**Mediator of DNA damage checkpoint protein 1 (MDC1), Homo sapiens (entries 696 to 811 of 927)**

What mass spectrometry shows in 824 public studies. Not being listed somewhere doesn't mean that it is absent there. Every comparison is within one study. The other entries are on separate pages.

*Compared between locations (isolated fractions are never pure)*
HepG2 cells vs PH5CH hepatocytes [Homo sapiens]: 4.4-fold lower (n=3)
HLE cells vs PH5CH hepatocytes [Homo sapiens]: 1.8-fold lower (n=3)
Huh-7 Lunet hepatoma cells vs HEK293 cells [Homo sapiens]: quantified only in HEK293 (n=4)
HUVECs vs iPSCs [Homo sapiens]: 8.2-fold lower (n=3)
hiPS cells vs HEK293 cells, both carrying inducible KRAB-dCas9 [Homo sapiens]: 3.6-fold lower (n=3)
KURAMOCHI vs NIHOVCAR3 cells [Homo sapiens]: 1.6-fold lower (n=6)
CD44-negative GLAST-negative oligodendrocyte-like cells vs CD44-positive GLAST-positive astrocyte-like cells [sorted cells of the IDH1-mutant astrocytoma-derived line LGG275 after growth factor withdrawal]: 1.9-fold higher (n=3)
MCF-7 vs HEK293 cells [Homo sapiens]: 5.9-fold lower (n=3)
nucleus vs whole cell input [human neural stem cells]: 17-fold higher (n=4)
nucleus vs cytosol [human neural stem cells]: 17-fold higher (n=4)
hSYN1::dTomato+ neurons vs SOX2::EGFP+ progenitors at day 40 [Homo sapiens]: 1.8-fold lower (n=3)
hSYN1::dTomato+ neurons vs SOX2::EGFP+ progenitors at day 60 [Homo sapiens]: 1.4-fold lower (n=3)
hSYN1::dTomato+ neurons vs SOX2::EGFP+ progenitors at day 120 [Homo sapiens]: 1.3-fold lower (n=3)
PC3 vs 22RV1 cells, both vehicle controls in full medium [Homo sapiens]: 5.3-fold lower (n=2)

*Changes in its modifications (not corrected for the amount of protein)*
K1016 acetylation (Q14676): MS-275 (3 µM, 24 h) vs untreated [human HAP1 cells]: 1.3-fold higher (n=3)
K1016 acetylation (Q14676): HDAC3 knockout with catalytically inactive HDAC3 vs wild type [human HAP1 cells]: 2-fold higher (n=3)
K1025 acetylation (Q14676): MS-275 (3 µM, 24 h) vs untreated [human HAP1 cells]: 1.3-fold lower (n=3)
K1025 acetylation (Q14676): HDAC3 knockout with catalytically inactive HDAC3 vs wild type [human HAP1 cells]: 2.2-fold higher (n=3)
K1648 acetylation (Q14676): HDAC3 knockout with catalytically inactive HDAC3 vs wild type [human HAP1 cells]: 1.5-fold higher (n=3)
K1722 acetylation (Q14676): HDAC3 knockout with catalytically inactive HDAC3 vs wild type [human HAP1 cells]: 1.3-fold higher (n=3)
K1740 acetylation (Q14676): HDAC3 knockout with catalytically inactive HDAC3 vs wild type [human HAP1 cells]: 1.9-fold higher (n=3)
K1835 acetylation (Q14676): HDAC3 knockout with catalytically inactive HDAC3 vs wild type [human HAP1 cells]: 1.9-fold higher (n=3)
K1936 acetylation (Q14676): HDAC3 knockout with catalytically inactive HDAC3 vs wild type [human HAP1 cells]: 1.5-fold higher (n=3)
K472 acetylation (Q14676): MS-275 (3 µM, 6 h) vs untreated [human HAP1 cells]: 1.3-fold higher (n=3)
K472 acetylation (Q14676): MS-275 (3 µM, 24 h) vs untreated [human HAP1 cells]: 1.3-fold higher (n=3)
K472 acetylation (Q14676): HDAC3 knockout with catalytically inactive HDAC3 vs wild type [human HAP1 cells]: 1.5-fold higher (n=3)
K487 acetylation (Q14676): MS-275 (3 µM, 24 h) vs untreated [human HAP1 cells]: 1.5-fold lower (n=3)
K487 acetylation (Q14676): HDAC3 knockout with catalytically inactive HDAC3 vs wild type [human HAP1 cells]: 1.5-fold higher (n=3)
K539 acetylation (Q14676): HDAC3 knockout with catalytically inactive HDAC3 vs wild type [human HAP1 cells]: 1.3-fold higher (n=3)
K616 acetylation (Q14676): HDAC3 knockout with catalytically inactive HDAC3 vs wild type [human HAP1 cells]: 2.2-fold higher (n=3)
K812 acetylation (Q14676): MS-275 (3 µM, 24 h) vs untreated [human HAP1 cells]: 1.4-fold higher (n=3)
K812 acetylation (Q14676): HDAC3 knockout with catalytically inactive HDAC3 vs wild type [human HAP1 cells]: 2.1-fold higher (n=3)
K854 acetylation (Q14676): HDAC3 knockout with catalytically inactive HDAC3 vs wild type [human HAP1 cells]: 1.7-fold higher (n=3)
K936 acetylation (Q14676): HDAC3 knockout with catalytically inactive HDAC3 vs wild type [human HAP1 cells]: 1.5-fold higher (n=3)
S108 phosphorylation (Q14676): LB-100 (4 µM, 12 h) vs untreated [human SW-480 colorectal adenocarcinoma cells]: quantified only in untreated (n=4)
S1086 phosphorylation (Q14676): tamoxifen-resistant (TAMR) vs parental, both serum-starved and unstimulated [human MCF7 breast cancer cells]: 11-fold higher (n=3)
S1086 phosphorylation (Q14676): MRTX1257 (24 h) vs DMSO [human MIA PaCa-2 pancreatic cancer cells]: 1.8-fold higher (n=4)
S1086 phosphorylation (Q14676): vvDD-IL2 vaccinia virus infection vs mock [human PANC-1 pancreatic carcinoma cells]: 1.7-fold higher (n=4)
S1095 phosphorylation (Q14676): vvDD-IL2 vaccinia virus infection vs mock [human PANC-1 pancreatic carcinoma cells]: 2-fold higher (n=4)
S1312 phosphorylation (Q14676): vvDD-IL2 vaccinia virus infection vs mock [human PANC-1 pancreatic carcinoma cells]: 2.2-fold lower (n=4)
S1337 phosphorylation (Q14676): vvDD-IL2 vaccinia virus infection vs mock [human PANC-1 pancreatic carcinoma cells]: 1.8-fold higher (n=4)
S1399 phosphorylation (Q14676): cisplatin for 24 h vs untreated, V5 control cells [human OVCAR5 ovarian cancer cells]: 2.6-fold higher (n=4)
S1399 phosphorylation (Q14676): cisplatin for 24 h vs untreated, V5-CT45 cells [human OVCAR5 ovarian cancer cells]: 2-fold higher (n=4)
S1399 phosphorylation (Q14676): vvDD-IL2 vaccinia virus infection vs mock [human PANC-1 pancreatic carcinoma cells]: 1.4-fold lower (n=4)
S1399 phosphorylation (Q14676): copanlisib (24 h) vs vehicle control (24 h) [human pancreatic ductal adenocarcinoma cells]: 2-fold lower (n=3)
S1399 phosphorylation (Q14676): copanlisib plus subasumstat (24 h) vs vehicle control (24 h) [human pancreatic ductal adenocarcinoma cells]: 2.1-fold lower (n=3)
S1400 phosphorylation (Q14676): vvDD-IL2 vaccinia virus infection vs mock [human PANC-1 pancreatic carcinoma cells]: 1.7-fold lower (n=4)
S1400 phosphorylation (Q14676): LB-100 (4 µM, 12 h) vs untreated [human SW-480 colorectal adenocarcinoma cells]: 2.2-fold higher (n=4)
S1430 phosphorylation (Q14676): vvDD-IL2 vaccinia virus infection vs mock [human PANC-1 pancreatic carcinoma cells]: 1.6-fold higher (n=4)
S1570 phosphorylation (Q14676): cisplatin for 24 h vs untreated, V5 control cells [human OVCAR5 ovarian cancer cells]: 2.2-fold lower (n=4)
S168 phosphorylation (Q14676): cisplatin for 24 h vs untreated, V5 control cells [human OVCAR5 ovarian cancer cells]: 2.1-fold lower (n=4)
S168 phosphorylation (Q14676): DYRK1A(WT)-SFB overexpression vs parental [human RPE-1 retinal pigment epithelial cells]: 1.3-fold lower (n=4)
S1687 phosphorylation (Q14676): vvDD-IL2 vaccinia virus infection vs mock [human PANC-1 pancreatic carcinoma cells]: 2.2-fold lower (n=4)
S1702 phosphorylation (Q14676): vvDD-IL2 vaccinia virus infection vs mock [human PANC-1 pancreatic carcinoma cells]: 1.4-fold lower (n=4)
S1711 phosphorylation (Q14676): SCF (30 min) vs untreated [human skin-derived mast cells cultured from skin]: 2.6-fold higher (n=3)
S1711 phosphorylation (Q14676): SCF (30 min) vs untreated [human skin-derived mast cells cultured from foreskin tissue]: 2.6-fold higher (n=3)
S176 phosphorylation (Q14676): vvDD-IL2 vaccinia virus infection vs mock [human PANC-1 pancreatic carcinoma cells]: 1.8-fold lower (n=4)
S1775 phosphorylation (Q14676): 10% serum (10 min) vs untreated [human cardiac myocytes (HCM) in culture]: 1.8-fold higher (n=4)
S1775 phosphorylation (Q14676): 10% serum (10 min) vs untreated [human DLD-1 cells]: 1.5-fold higher (n=4)
S1775 phosphorylation (Q14676): Salmonella infection (30 min) vs uninfected [human HCT116 cells]: 2.1-fold higher (n=3)
S1775 phosphorylation (Q14676): Salmonella infection for 2 h vs 30 min [human HCT116 cells]: 2.1-fold lower (n=3)
S1775 phosphorylation (Q14676): activation for 15 min vs unstimulated [human Jurkat T cells]: 2.8-fold higher (n=3)
S1775 phosphorylation (Q14676): z-VAD-FMK added to carfilzomib vs carfilzomib alone [human MM.1S multiple myeloma cells]: 1.9-fold higher (n=3)
S1775 phosphorylation (Q14676): okadaic acid vs untreated [human retinal pigment epithelial cells]: 1.4-fold higher (n=3)
S1775 phosphorylation (Q14676): DYRK1A(WT)-SFB overexpression vs parental [human RPE-1 retinal pigment epithelial cells]: 1.8-fold lower (n=4)
S1775 phosphorylation (Q14676): kinase-dead DYRK1A(K188R)-SFB vs wild-type DYRK1A-SFB overexpression [human RPE-1 retinal pigment epithelial cells]: 2.4-fold higher (n=4)
S1775 phosphorylation (Q14676): SCF (8 min) vs untreated [human skin-derived mast cells cultured from skin]: 2.6-fold higher (n=3)
S1775 phosphorylation (Q14676): SCF (30 min) vs untreated [human skin-derived mast cells cultured from skin]: 3.3-fold higher (n=3)
S1775 phosphorylation (Q14676): SCF (8 min) vs untreated [human skin-derived mast cells cultured from foreskin tissue]: 3.1-fold higher (n=3)
S1775 phosphorylation (Q14676): SCF (30 min) vs untreated [human skin-derived mast cells cultured from foreskin tissue]: 3.3-fold higher (n=3)
S1775 phosphorylation (Q14676): 4 days vs 0 min of differentiation [human pluripotent stem cells differentiating into cerebral organoids]: 1.6-fold higher (n=4)
S1775 phosphorylation (Q14676): 8 days vs 0 min of differentiation [human pluripotent stem cells differentiating into cerebral organoids]: 1.6-fold higher (n=4)
S1775 phosphorylation (Q14676): lipid-tethered Siglec-9 glycopolypeptide vs vehicle, both with LPS for 5 min [CMAS knockout THP-1 macrophages stimulated with LPS]: 1.5-fold higher (n=3)
S1775 phosphorylation (Q14676): ionizing irradiation vs untreated, RNA-Bee lysis [human U2OS osteosarcoma cells]: 1.5-fold higher (n=3)
S1797 phosphorylation (Q14676): LB-100 (4 µM, 12 h) vs untreated [human SW-480 colorectal adenocarcinoma cells]: 2.7-fold higher (n=4)
S1814 phosphorylation (Q14676): 30 min anti-IgM stimulation vs unstimulated, both with DMSO solvent [human BL-2 Burkitt lymphoma cells]: 1.3-fold higher (n=2)
S1814 phosphorylation (Q14676): vvDD-IL2 vaccinia virus infection vs mock [human PANC-1 pancreatic carcinoma cells]: 1.7-fold lower (n=4)
S1820 phosphorylation (Q14676): vvDD-IL2 vaccinia virus infection vs mock [human PANC-1 pancreatic carcinoma cells]: 1.4-fold lower (n=4)
S1820 phosphorylation (Q14676): copanlisib (24 h) vs vehicle control (24 h) [human pancreatic ductal adenocarcinoma cells]: 1.8-fold lower (n=3)
S1820 phosphorylation (Q14676): copanlisib plus subasumstat (24 h) vs vehicle control (24 h) [human pancreatic ductal adenocarcinoma cells]: 1.8-fold lower (n=3)
S1878 phosphorylation (Q14676): vvDD-IL2 vaccinia virus infection vs mock [human PANC-1 pancreatic carcinoma cells]: 1.3-fold higher (n=4)
S299 phosphorylation (Q14676): CT45 siRNA vs control siRNA, untreated [human 59M ovarian cancer cells]: 3.1-fold higher (n=4)
S299 phosphorylation (Q14676): activation for 15 min vs unstimulated [human Jurkat T cells]: 1.6-fold higher (n=3)
S299 phosphorylation (Q14676): activation for 6 h vs unstimulated [human Jurkat T cells]: 2-fold higher (n=3)
S299 phosphorylation (Q14676): ionizing irradiation vs untreated, RNA-Bee lysis [human U2OS osteosarcoma cells]: 2.9-fold higher (n=3)
S299 and/or T301 phosphorylation (Q14676): lapatinib (24 h) vs DMSO [human OE19 oesophageal adenocarcinoma cells]: 5-fold lower (n=3)
S307 phosphorylation (Q14676): vvDD-IL2 vaccinia virus infection vs mock [human PANC-1 pancreatic carcinoma cells]: 1.3-fold higher (n=4)
S329 phosphorylation (Q14676): 10% serum (10 min) vs untreated [human DLD-1 cells]: 6.4-fold higher (n=4)
S329 phosphorylation (Q14676): cisplatin for 24 h vs untreated, V5-CT45 cells [human OVCAR5 ovarian cancer cells]: 2.3-fold higher (n=4)
S329 phosphorylation (Q14676): DYRK1B-SFB overexpression (doxycycline, 36 h) vs DYRK1B control line [human RPE1 epithelial cells]: 3.9-fold lower (n=2)
S329 phosphorylation (Q14676): kinase-dead DYRK1A(K188R)-SFB vs wild-type DYRK1A-SFB overexpression [human RPE-1 retinal pigment epithelial cells]: 1.8-fold higher (n=4)
S329 and/or T331 phosphorylation (Q14676): 2 µM rosiglitazone vs solvent control [differentiated human SGBS adipocytes at day 12]: 2.2-fold lower (n=4)
S372 phosphorylation (Q14676): 30 min anti-IgM stimulation vs unstimulated, both with DMSO solvent [human BL-2 Burkitt lymphoma cells]: 1.3-fold lower (n=2)
S376 phosphorylation (Q14676): CT45 siRNA vs control siRNA, untreated [human 59M ovarian cancer cells]: 1.7-fold higher (n=4)
S376 phosphorylation (Q14676): MRTX1257 (72 h) vs DMSO [human NCI-H358 lung cancer cells]: 1.4-fold lower (n=4)
S376 phosphorylation (Q14676): 18 nM carfilzomib (24 h) vs DMSO [human MM.1S multiple myeloma cells]: 4.4-fold lower (n=3)
S376 phosphorylation (Q14676): cisplatin for 24 h vs untreated, V5-CT45 cells [human OVCAR5 ovarian cancer cells]: 3.7-fold higher (n=4)
S376 phosphorylation (Q14676): 4 days vs 0 min of differentiation [human pluripotent stem cells differentiating into cerebral organoids]: 1.5-fold higher (n=4)
S453 phosphorylation (Q14676): activation for 6 h vs unstimulated [human Jurkat T cells]: 1.7-fold higher (n=3)
S453 phosphorylation (Q14676): USP7 inhibitor (4 h) vs untreated [human retinal pigment epithelial cells]: 1.7-fold lower (n=2)
S453 phosphorylation (Q14676): okadaic acid vs untreated [human retinal pigment epithelial cells]: 1.6-fold lower (n=3)
S453 phosphorylation (Q14676): LB-100 (4 µM, 12 h) vs untreated [human SW-480 colorectal adenocarcinoma cells]: 2.2-fold higher (n=4)
S453 and/or T455 phosphorylation (Q14676): CT45 siRNA vs control siRNA, untreated [human 59M ovarian cancer cells]: 2-fold higher (n=4)
S453 and/or T455 phosphorylation (Q14676): CT45 siRNA vs control siRNA, carboplatin [human 59M ovarian cancer cells]: 2.1-fold higher (n=4)
S485 phosphorylation (Q14676): activation for 15 min vs unstimulated [human Jurkat T cells]: 1.9-fold higher (n=3)
S485 phosphorylation (Q14676): 18 nM carfilzomib (24 h) vs DMSO [human MM.1S multiple myeloma cells]: 3.6-fold lower (n=3)
S485 phosphorylation (Q14676): ionizing irradiation vs untreated, urea lysis [human U2OS osteosarcoma cells]: 3.6-fold higher (n=3)
S495 phosphorylation (Q14676): cisplatin for 24 h vs untreated, V5-CT45 cells [human OVCAR5 ovarian cancer cells]: 1.9-fold lower (n=4)
S495 and/or S498 phosphorylation (Q14676): activation for 6 h vs unstimulated [human Jurkat T cells]: 2.6-fold higher (n=3)
S495 and/or S498 phosphorylation (Q14676): LB-100 (4 µM, 12 h) vs untreated [human SW-480 colorectal adenocarcinoma cells]: 2-fold lower (n=4)
S504 phosphorylation (Q14676): 10% serum (10 min) vs untreated [human HepG2 cells]: 120-fold higher (n=4)
S504 phosphorylation (Q14676): activation for 6 h vs unstimulated [human Jurkat T cells]: 6.9-fold higher (n=3)
S504 phosphorylation (Q14676): 4 days vs 0 min of differentiation [human pluripotent stem cells differentiating into cerebral organoids]: 2.3-fold higher (n=4)
S505 phosphorylation (Q14676): cisplatin for 24 h vs untreated, V5-CT45 cells [human OVCAR5 ovarian cancer cells]: 2.3-fold lower (n=4)
S513 phosphorylation (Q14676): 10% serum (10 min) vs untreated [human HaCaT cells]: 10-fold higher (n=4)
S513 phosphorylation (Q14676): cisplatin for 24 h vs untreated, V5-CT45 cells [human OVCAR5 ovarian cancer cells]: 2.6-fold higher (n=4)